**HDT3 Histone deacetylase HDT3 in Arabidopsis thaliana [Q9LZR5]**

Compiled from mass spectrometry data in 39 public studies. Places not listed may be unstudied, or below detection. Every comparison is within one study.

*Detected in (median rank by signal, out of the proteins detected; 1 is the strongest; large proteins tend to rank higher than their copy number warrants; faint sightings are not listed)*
- mature pollen	no. 200 of 3700 (1 study)
- embryo	no. 260 of 1900 (1 study)
- cultured cells	no. 370 of 3500 (3 studies, 220 to 540)
- cell suspension culture	no. 460 of 4800 (1 study)
- whole plant	no. 1200 of 6500 (3 studies, 580 to 2700)
- seed	no. 1600 of 7800 (1 study)
- root	no. 1900 of 6600 (5 studies, 1300 to 3100)
- seedling	no. 1700 of 4800 (14 studies, middle half 1100 to 2000)
- leaf	no. 2000 of 3200 (3 studies, 1500 to 2800)
- shoot	no. 2800 of 4800 (4 studies, 1400 to 4200)

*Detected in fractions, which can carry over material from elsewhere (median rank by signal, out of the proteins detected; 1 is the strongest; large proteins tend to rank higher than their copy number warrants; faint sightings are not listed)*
- leaf nuclei, nuclear extract	no. 91 of 1600 (1 study)
- inflorescence, nuclei-enriched extract	no. 350 of 3200 (1 study)
- seed, polysomes	no. 590 of 5300 (1 study)
- leaf, cell wall	no. 440 of 2300 (1 study)
- cell suspension culture, soluble fraction	no. 880 of 6000 (1 study)
- seed, monosomes	no. 1300 of 6300 (1 study)

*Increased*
- nuclei-enriched soluble extracts of inflorescences from Arabidopsis thaliana ap1-11 mutant plants expressing GFP-tagged AP1 | AP1tet-GFP vs wild-type AP1-GFP | 2.1x (n=5)
- rof1 rof2 double mutant Arabidopsis thaliana seedlings vs wild-type Arabidopsis thaliana seedlings | rof1 rof2 double mutant vs wild type, both at 22 °C | 1.8x (n=3)
- rof1 rof2 double mutant Arabidopsis thaliana seedlings vs wild-type Arabidopsis thaliana seedlings | rof1 rof2 double mutant vs wild type, both after heat acclimation at 37 °C | 1.8x (n=3)
- 6-day-old Arabidopsis thaliana Col-0 seedlings | lincomycin vs untreated, in Col-0 | 1.9x (n=3)
- shoots of 14-day-old Arabidopsis thaliana seedlings grown on MS Gelzan plates | proUBQ10::sfGFP-MfnG (OMY-producing) vs wild type | 1.9x (n=3)

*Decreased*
- seeds of Arabidopsis thaliana accession Col-0 | imbibed (48 h) vs freshly harvested seeds, polysomal fraction | 4.5x (n=3)
- seeds of Arabidopsis thaliana accession Cvi-0 | imbibed (48 h) vs after-ripened seeds, monosomal fraction | 1.7x (n=3)
- seeds of Arabidopsis thaliana accession Cvi-0 vs seeds of Arabidopsis thaliana accession Col-0 | Cvi-0 vs Col-0, freshly harvested seeds, monosomal fraction | 4.4x (n=3)
- Arabidopsis thaliana Col-0 plants | carbon starvation vs control with carbon | quantified only in control (n=4)
- Arabidopsis thaliana Col-0 plants | nitrogen starvation vs control with nitrogen | 1.7x (n=4)
- Arabidopsis thaliana plants | nitrogen starvation vs control with nitrogen, in atg5 knockout | 2.1x (n=4)
- Arabidopsis thaliana plants | nitrogen starvation vs control with nitrogen, in atg7 knockout | 2.2x (n=4)
- Arabidopsis thaliana plants | nitrogen starvation vs control with nitrogen, in atg8 nine-gene mutant | 2.4x (n=4)

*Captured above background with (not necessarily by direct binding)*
- anti-FLAG immunoprecipitates from crosslinked nuclei of Arabidopsis thaliana seedlings | VRN1-FLAG line #24 IP vs IP in wild type without the transgene | 9.3x (n=2)
- anti-FLAG immunoprecipitates from crosslinked nuclei of Arabidopsis thaliana seedlings | VRN1-FLAG line #37 IP vs IP in wild type without the transgene | 15x (n=2)

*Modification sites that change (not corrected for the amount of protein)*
- K123 ubiquitination (K-ε-GG) (Q9LZR5): 10-day-old Arabidopsis thaliana seedlings | dexamethasone (10 µM, 6 h, VND7 induction) vs mock, in VND7-VP16-GR line | 2.4x higher (n=4)
- K256 ubiquitination (K-ε-GG) (Q9LZR5): 10-day-old Arabidopsis thaliana seedlings | dexamethasone (10 µM, 6 h, VND7 induction) vs mock, in VND7-VP16-GR line | 3.9x higher (n=4)